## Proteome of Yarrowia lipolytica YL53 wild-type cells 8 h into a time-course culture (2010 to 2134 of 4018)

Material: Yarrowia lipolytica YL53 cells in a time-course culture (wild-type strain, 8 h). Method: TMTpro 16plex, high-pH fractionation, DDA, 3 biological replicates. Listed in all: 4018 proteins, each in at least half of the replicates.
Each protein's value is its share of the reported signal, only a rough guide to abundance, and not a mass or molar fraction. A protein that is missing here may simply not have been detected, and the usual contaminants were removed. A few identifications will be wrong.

| Gene or accession | Name | Share (ppm) |
| --- | --- | --- |
| YALI_CBS10739_E001440.1 | Note:Similar to NIK1 Histidine protein kinase NIK1 (Candida albicans (strain SC5314 / ATCC MYA-2876)) | 97 |
| YALI_CBS10739_E010650.1 | Note:Similar to VMS1 tRNA endonuclease VMS1 (Saccharomyces cerevisiae (strain ATCC 204508 / S288c)) | 97 |
| YALI_CBS10739_D003710.1 | Note:Similar to NUP84 Nucleoporin NUP84 (Saccharomyces cerevisiae (strain ATCC 204508 / S288c)) | 97 |
| RPB5 | Note:Similar to RPB5 DNA-directed RNA polymerases I, II, and III subunit RPABC1 (Yarrowia lipolytica (strain CLIB 122 / E 150)) | 97 |
| YALI_CBS10739_E002630.1 | Note:Similar to MGM101 Mitochondrial genome maintenance protein MGM101 (Yarrowia lipolytica (strain CLIB 122 / E 150)) | 97 |
| YALI_CBS10739_C005070.1 | Note:Protein of unknown function | 97 |
| YALI_CBS10739_C000510.1 | Note:Similar to YALI0C01133g Vacuolar membrane protease (Yarrowia lipolytica (strain CLIB 122 / E 150)) | 97 |
| YALI_CBS10739_D008520.1 | Note:Similar to SPAC20G4.01 ABC transporter domain-containing protein C20G4.01 (Schizosaccharomyces pombe (strain 972 / ATCC 24843)) | 97 |
| YALI_CBS10739_A001720.1 | Note:Similar to NOP53 Ribosome biogenesis protein NOP53 (Saccharomyces cerevisiae (strain ATCC 204508 / S288c)) | 97 |
| YALI_CBS10739_C002270.1 | Note:Protein of unknown function | 97 |
| YALI_CBS10739_F001010.1 | Note:Protein of unknown function | 96 |
| YALI_CBS10739_E006900.1 | Note:Similar to LRO1 Phospholipid:diacylglycerol acyltransferase (Saccharomyces cerevisiae (strain ATCC 204508 / S288c)) | 96 |
| NOP14 | Note:Similar to NOP14 Probable nucleolar complex protein 14 (Yarrowia lipolytica (strain CLIB 122 / E 150)) | 96 |
| YALI_CBS10739_D005530.1 | Note:Similar to UTP14 U3 small nucleolar RNA-associated protein 14 (Saccharomyces cerevisiae (strain ATCC 204508 / S288c)) | 96 |
| YALI_CBS10739_B001260.1 | Note:Protein of unknown function | 96 |
| YALI_CBS10739_C005020.1 | Note:Similar to PAN6 Pantoate--beta-alanine ligase (Saccharomyces cerevisiae (strain ATCC 204508 / S288c)) | 96 |
| ras2 | Note:Similar to RAS Ras-like protein (Colletotrichum trifolii) | 96 |
| RLP24 | Note:Similar to RLP24 Ribosome biogenesis protein RLP24 (Yarrowia lipolytica (strain CLIB 122 / E 150)) | 95 |
| YALI_CBS10739_E001400.1 | Note:Protein of unknown function | 95 |
| YALI_CBS10739_A005000.1 | Note:Similar to tho2 THO complex subunit 2 (Schizosaccharomyces pombe (strain 972 / ATCC 24843)) | 95 |
| TAY1 | Note:Similar to TAY1 telomere-associated protein 1 (Yarrowia lipolytica (strain CLIB 122 / E 150)) | 95 |
| YALI_CBS10739_C007470.1 | Note:Similar to srp1 Pre-mRNA-splicing factor srp1 (Schizosaccharomyces pombe (strain 972 / ATCC 24843)) | 95 |
| YALI_CBS10739_F001710.1 | Note:Similar to SPAC24H6.02c Uncharacterized protein C24H6.02c (Schizosaccharomyces pombe (strain 972 / ATCC 24843)) | 95 |
| YALI_CBS10739_C009070.1 | Note:Similar to RAM2 Protein farnesyltransferase/geranylgeranyltransferase type-1 subunit alpha (Candida albicans) | 94 |
| YALI_CBS10739_B003200.1 | Note:Protein of unknown function | 94 |
| YALI_CBS10739_E008860.1 | Note:Similar to mug157 Meiotically up-regulated gene 157 protein (Schizosaccharomyces pombe (strain 972 / ATCC 24843)) | 94 |
| YALI_CBS10739_E011060.1 | Note:Protein of unknown function | 94 |
| YALI_CBS10739_C010840.1 | Note:Similar to ICP55 Intermediate cleaving peptidase 55 (Saccharomyces cerevisiae (strain ATCC 204508 / S288c)) | 94 |
| YALI_CBS10739_C011090.1 | Note:Similar to ubc7 Ubiquitin-conjugating enzyme E2-18 kDa (Schizosaccharomyces pombe (strain 972 / ATCC 24843)) | 94 |
| YALI_CBS10739_E006750.1 | Note:Similar to NUT2 Mediator of RNA polymerase II transcription subunit 10 (Yarrowia lipolytica (strain CLIB 122 / E 150)) | 94 |
| YALI_CBS10739_D010050.1 | Note:Protein of unknown function | 94 |
| YALI_CBS10739_E000840.1 | Note:Similar to NBR9 Endonuclease NBR9 (Saccharomyces cerevisiae (strain ATCC 204508 / S288c)) | 94 |
| YALI_CBS10739_D009270.1 | Note:Similar to SPBC16H5.12c Uncharacterized protein C16H5.12c (Schizosaccharomyces pombe (strain 972 / ATCC 24843)) | 94 |
| YALI_CBS10739_C004420.1 | Note:Similar to tom22 Mitochondrial import receptor subunit tom22 (Schizosaccharomyces pombe (strain 972 / ATCC 24843)) | 93 |
| YALI_CBS10739_A001010.1 | Note:Similar to mug58 Uncharacterized kinase mug58 (Schizosaccharomyces pombe (strain 972 / ATCC 24843)) | 93 |
| MCM7 | Note:Similar to mcm7 DNA replication licensing factor mcm7 (Schizosaccharomyces pombe (strain 972 / ATCC 24843)) | 93 |
| YALI_CBS10739_E012740.1 | Note:Similar to TSL1 Trehalose synthase complex regulatory subunit TSL1 (Saccharomyces cerevisiae (strain ATCC 204508 / S288c)) | 93 |
| YALI_CBS10739_A004170.1 | Note:Similar to MNN21 Alpha-1,2-mannosyltransferase MNN21 (Candida albicans (strain SC5314 / ATCC MYA-2876)) | 93 |
| YALI_CBS10739_D006310.1 | Note:Similar to DSD1 D-serine dehydratase (Saccharomyces cerevisiae (strain ATCC 204508 / S288c)) | 93 |
| YALI_CBS10739_B001100.1 | Note:Similar to mpkA Mitogen-activated protein kinase mpkA (Aspergillus fumigatus (strain CBS 144.89 / FGSC A1163 / CEA10)) | 93 |
| YALI_CBS10739_B002990.1 | Note:Protein of unknown function | 93 |
| YALI_CBS10739_B005800.1 | Note:Similar to MDV1 Mitochondrial division protein 1 (Yarrowia lipolytica (strain CLIB 122 / E 150)) | 93 |
| YALI_CBS10739_C006410.1 | Note:Protein of unknown function | 93 |
| YALI_CBS10739_F003020.1 | Note:Similar to SPBPB7E8.02 Uncharacterized protein PB7E8.02 (Schizosaccharomyces pombe (strain 972 / ATCC 24843)) | 93 |
| YALI_CBS10739_C004350.1 | Note:Protein of unknown function | 92 |
| EAF3 | Note:Similar to EAF3 Chromatin modification-related protein EAF3 (Yarrowia lipolytica (strain CLIB 122 / E 150)) | 92 |
| YALI_CBS10739_E015890.1 | Note:Similar to RAD53 Serine/threonine-protein kinase RAD53 (Saccharomyces cerevisiae (strain ATCC 204508 / S288c)) | 92 |
| YALI_CBS10739_D001790.1 | Note:Similar to MSN5 Protein MSN5 (Saccharomyces cerevisiae (strain ATCC 204508 / S288c)) | 92 |
| YALI_CBS10739_E016690.1 | Note:Similar to MSB1 Morphogenesis-related protein MSB1 (Saccharomyces cerevisiae (strain ATCC 204508 / S288c)) | 92 |
| YALI_CBS10739_E001410.1 | Note:Similar to somA Transcriptional activator somA (Aspergillus fumigatus (strain ATCC MYA-4609 / CBS 101355 / FGSC A1100 / Af293)) | 92 |
| YALI_CBS10739_D008090.1 | Note:Similar to TBCA Tubulin-specific chaperone A (Homo sapiens) | 92 |
| YALI_CBS10739_E002000.1 | Note:Protein of unknown function | 92 |
| YALI_CBS10739_E002010.1 | Note:Similar to RRP6 Exosome complex exonuclease RRP6 (Saccharomyces cerevisiae (strain ATCC 204508 / S288c)) | 92 |
| YALI_CBS10739_A004020.1 | Note:Protein of unknown function | 92 |
| YALI_CBS10739_E013330.1 | Note:Similar to GA19395 PITH domain-containing protein GA19395 (Drosophila pseudoobscura pseudoobscura) | 92 |
| CWC21 | Note:Similar to CWC21 Pre-mRNA-splicing factor CWC21 (Yarrowia lipolytica (strain CLIB 122 / E 150)) | 92 |
| RMT2 | Note:Similar to RMT2 Protein arginine N-methyltransferase 2 (Yarrowia lipolytica (strain CLIB 122 / E 150)) | 92 |
| YALI_CBS10739_C006600.1 | Note:Similar to COX23 Cytochrome c oxidase-assembly factor COX23, mitochondrial (Yarrowia lipolytica (strain CLIB 122 / E 150)) | 92 |
| YALI_CBS10739_F005070.1 | Note:Similar to YALI0F11957g Succinate dehydrogenase assembly factor 2, mitochondrial (Yarrowia lipolytica (strain CLIB 122 / E 150)) | 91 |
| YALI_CBS10739_D005930.1 |  | 91 |
| MED11 | Note:Protein of unknown function | 91 |
| YALI_CBS10739_E010490.1 | Note:Similar to IES6 Chromatin-remodeling complex subunit IES6 (Saccharomyces cerevisiae (strain ATCC 204508 / S288c)) | 91 |
| YALI_CBS10739_E003100.1 | Note:Similar to tsc2 Tuberous sclerosis 2 protein homolog (Schizosaccharomyces pombe (strain 972 / ATCC 24843)) | 91 |
| YALI_CBS10739_C011840.1 | Note:Similar to VAC14 Vacuole morphology and inheritance protein 14 (Saccharomyces cerevisiae (strain ATCC 204508 / S288c)) | 91 |
| YALI_CBS10739_C009130.1 | Note:Similar to RET1 DNA-directed RNA polymerase III subunit RPC2 (Saccharomyces cerevisiae (strain ATCC 204508 / S288c)) | 91 |
| YALI_CBS10739_E011930.1 | Note:Similar to Qptc Glutaminyl-peptide cyclotransferase (Ixodes scapularis) | 90 |
| YALI_CBS10739_B005990.1 | Note:Similar to NUP49 Nucleoporin NUP49/NSP49 (Saccharomyces cerevisiae (strain ATCC 204508 / S288c)) | 90 |
| DPH5 | Note:Similar to DPH5 Diphthine methyl ester synthase (Yarrowia lipolytica (strain CLIB 122 / E 150)) | 90 |
| YALI_CBS10739_E008050.1 | Note:Similar to SPBC211.03c Uncharacterized protein C211.03 (Schizosaccharomyces pombe (strain 972 / ATCC 24843)) | 90 |
| YALI_CBS10739_A000500.1 | Note:Similar to mcm5 DNA replication licensing factor mcm5 (Schizosaccharomyces pombe (strain 972 / ATCC 24843)) | 90 |
| YALI_CBS10739_E017590.1 | Note:Similar to SPBC29A3.06 Probable U3 small nucleolar RNA-associated protein 18 (Schizosaccharomyces pombe (strain 972 / ATCC 24843)) | 90 |
| YALI_CBS10739_E009450.1 | Note:Similar to SCO1 Protein SCO1, mitochondrial (Saccharomyces cerevisiae (strain ATCC 204508 / S288c)) | 90 |
| YALI_CBS10739_E007320.1 | Note:Protein of unknown function | 90 |
| YALI_CBS10739_A002910.1 | Note:Similar to btb1 BTB/POZ domain-containing protein 1 (Schizosaccharomyces pombe (strain 972 / ATCC 24843)) | 90 |
| YALI_CBS10739_E010930.1 | Note:Similar to RBA50 RNA polymerase II-associated protein RBA50 (Saccharomyces cerevisiae (strain ATCC 204508 / S288c)) | 90 |
| YALI_CBS10739_F008140.1 | Note:Similar to DCW1 Mannan endo-1,6-alpha-mannosidase DCW1 (Candida glabrata (strain ATCC 2001 / BCRC 20586 / JCM 3761 / NBRC 0622 / NRRL Y-65 / CBS 138)) | 90 |
| YALI_CBS10739_D000800.1 | Note:Similar to pi041 Uncharacterized J domain-containing protein C17A3.05c (Schizosaccharomyces pombe (strain 972 / ATCC 24843)) | 90 |
| HAT1 | Note:Similar to HAT1 Histone acetyltransferase type B catalytic subunit (Yarrowia lipolytica (strain CLIB 122 / E 150)) | 90 |
| DRE2 | Note:Similar to DRE2 Fe-S cluster assembly protein DRE2 (Yarrowia lipolytica (strain CLIB 122 / E 150)) | 90 |
| TSC10 | Note:Similar to TSC10 3-ketodihydrosphingosine reductase TSC10 (Yarrowia lipolytica (strain CLIB 122 / E 150)) | 90 |
| YALI_CBS10739_D009790.1 | Note:Similar to SPAC1420.01c Uncharacterized protein C1420.01c (Schizosaccharomyces pombe (strain 972 / ATCC 24843)) | 89 |
| YALI_CBS10739_E004420.1 | Note:Similar to YALI0E10571g Lipoyl synthase, mitochondrial (Yarrowia lipolytica (strain CLIB 122 / E 150)) | 89 |
| YALI_CBS10739_E013290.1 | Note:Similar to brr2 Pre-mRNA-splicing factor brr2 (Schizosaccharomyces pombe (strain 972 / ATCC 24843)) | 89 |
| YALI_CBS10739_F005350.1 | Note:Similar to MAK11 Protein MAK11 (Saccharomyces cerevisiae (strain ATCC 204508 / S288c)) | 89 |
| YALI_CBS10739_C004990.1 | Note:Similar to DIA4 Serine--tRNA ligase, mitochondrial (Saccharomyces cerevisiae (strain ATCC 204508 / S288c)) | 89 |
| YALI_CBS10739_D005800.1 | Note:Similar to smb1 Small nuclear ribonucleoprotein-associated protein B (Schizosaccharomyces pombe (strain 972 / ATCC 24843)) | 89 |
| YALI_CBS10739_B006050.1 | Note:Similar to ssh4 Protein ssh4 (Aspergillus clavatus (strain ATCC 1007 / CBS 513.65 / DSM 816 / NCTC 3887 / NRRL 1 / QM 1276 / 107)) | 89 |
| EXO70 | Note:Similar to EXO70 Exocyst complex protein EXO70 (Yarrowia lipolytica (strain CLIB 122 / E 150)) | 89 |
| YALI_CBS10739_B004490.1 | Note:Similar to cut3 Structural maintenance of chromosomes protein 4 (Schizosaccharomyces pombe (strain 972 / ATCC 24843)) | 89 |
| YALI_CBS10739_C001750.1 | Note:Protein of unknown function | 89 |
| YALI_CBS10739_C004170.1 | Note:Similar to smg1 Small nuclear ribonucleoprotein G (Schizosaccharomyces pombe (strain 972 / ATCC 24843)) | 89 |
| YALI_CBS10739_C009280.1 | Note:Similar to SEH1 Nucleoporin SEH1 (Saccharomyces cerevisiae (strain ATCC 204508 / S288c)) | 89 |
| YALI_CBS10739_E013670.1 | Note:Similar to CYM1 Presequence protease, mitochondrial (Yarrowia lipolytica (strain CLIB 122 / E 150)) | 89 |
| SPB1 | Note:Similar to SPB1 AdoMet-dependent rRNA methyltransferase SPB1 (Yarrowia lipolytica (strain CLIB 122 / E 150)) | 88 |
| YALI_CBS10739_E009880.1 | Note:Similar to SPAC3H5.11 Uncharacterized kinase C3H5.11 (Schizosaccharomyces pombe (strain 972 / ATCC 24843)) | 88 |
| YALI_CBS10739_F007300.1 | Note:Similar to KRE9 Cell wall synthesis protein KRE9 (Candida albicans) | 88 |
| YALI_CBS10739_C001230.1 | Note:Similar to URE2 Protein URE2 (Debaryomyces hansenii (strain ATCC 36239 / CBS 767 / BCRC 21394 / JCM 1990 / NBRC 0083 / IGC 2968)) | 88 |
| YALI_CBS10739_D005670.1 | Note:Similar to RAT1 5'-3' exoribonuclease 2 (Yarrowia lipolytica (strain CLIB 122 / E 150)) | 88 |
| YALI_CBS10739_F008190.1 | Note:Protein of unknown function | 88 |
| YALI_CBS10739_C000970.1 | Note:Similar to SPBC31F10.16 Uncharacterized protein C31F10.16 (Schizosaccharomyces pombe (strain 972 / ATCC 24843)) | 88 |
| YALI_CBS10739_B000140.1 | Note:Similar to AMACR Alpha-methylacyl-CoA racemase (Homo sapiens) | 88 |
| IPK1 | Note:Similar to IPK1 Inositol-pentakisphosphate 2-kinase (Yarrowia lipolytica (strain CLIB 122 / E 150)) | 88 |
| YALI_CBS10739_E010560.1 | Note:Protein of unknown function | 88 |
| YALI_CBS10739_D003310.1 | Note:Similar to PRY1 Protein PRY1 (Saccharomyces cerevisiae (strain ATCC 204508 / S288c)) | 88 |
| YALI_CBS10739_E006300.1 | Note:Similar to RSM27 Small ribosomal subunit protein mS33 (Saccharomyces cerevisiae (strain ATCC 204508 / S288c)) | 87 |
| YALI_CBS10739_F008260.1 | Note:Similar to PEX7 Peroxisomal targeting signal 2 receptor (Saccharomyces cerevisiae (strain ATCC 204508 / S288c)) | 87 |
| YALI_CBS10739_B004140.1 | Note:Similar to CBP3 Protein CBP3, mitochondrial (Saccharomyces cerevisiae (strain ATCC 204508 / S288c)) | 87 |
| YALI_CBS10739_E017770.1 | Note:Similar to GYP7 GTPase-activating protein GYP7 (Yarrowia lipolytica (strain CLIB 122 / E 150)) | 87 |
| YALI_CBS10739_E008090.1 | Note:Similar to BCKDK Branched-chain alpha-ketoacid dehydrogenase kinase (Bos taurus) | 87 |
| YALI_CBS10739_C001900.1 | Note:Similar to imp-2 Intramembrane protease 2 (Caenorhabditis elegans) | 86 |
| YALI_CBS10739_E006940.1 | Note:Similar to CKI1 Choline kinase (Saccharomyces cerevisiae (strain ATCC 204508 / S288c)) | 86 |
| YALI_CBS10739_C001140.1 | Note:Similar to SCY_1267 Succinate dehydrogenase assembly factor 1, mitochondrial (Saccharomyces cerevisiae (strain YJM789)) | 86 |
| YALI_CBS10739_E017830.1 | Note:Similar to BEM2 GTPase-activating protein BEM2/IPL2 (Saccharomyces cerevisiae (strain ATCC 204508 / S288c)) | 86 |
| YALI_CBS10739_D001150.1 | Note:Protein of unknown function | 86 |
| YALI_CBS10739_B004220.1 | Note:Similar to MSW1 Tryptophan--tRNA ligase, mitochondrial (Saccharomyces cerevisiae (strain ATCC 204508 / S288c)) | 86 |
| YALI_CBS10739_A000290.1 | Note:Similar to nuc-2 Ankyrin repeat protein nuc-2 (Neurospora crassa (strain ATCC 24698 / 74-OR23-1A / CBS 708.71 / DSM 1257 / FGSC 987)) | 86 |
| YALI_CBS10739_F001440.1 | Note:Protein of unknown function | 86 |
| YALI_CBS10739_C011610.1 | Note:Similar to ryh1 GTP-binding protein ryh1 (Schizosaccharomyces pombe (strain 972 / ATCC 24843)) | 86 |
| YALI_CBS10739_F005180.1 | Note:Similar to RIB2 Bifunctional protein RIB2 (Saccharomyces cerevisiae (strain ATCC 204508 / S288c)) | 86 |
| YALI_CBS10739_E009310.1 |  | 86 |
| YALI_CBS10739_E006820.1 | Note:Similar to YKL133C Protein MRG3-like (Saccharomyces cerevisiae (strain ATCC 204508 / S288c)) | 86 |
| ISN1 | Note:Similar to ISN1 IMP-specific 5'-nucleotidase 1 (Yarrowia lipolytica (strain CLIB 122 / E 150)) | 86 |
| YALI_CBS10739_B004010.1 | Note:Similar to bud22 Protein bud22 (Schizosaccharomyces pombe (strain 972 / ATCC 24843)) | 86 |
| YALI_CBS10739_B001750.1 | Note:Similar to SPBC15D4.02 Uncharacterized transcriptional regulatory protein C15D4.02 (Schizosaccharomyces pombe (strain 972 / ATCC 24843)) | 86 |
| YALI_CBS10739_A005640.1 | Note:Similar to YALI0A18337g Acyl-protein thioesterase 1 (Yarrowia lipolytica (strain CLIB 122 / E 150)) | 86 |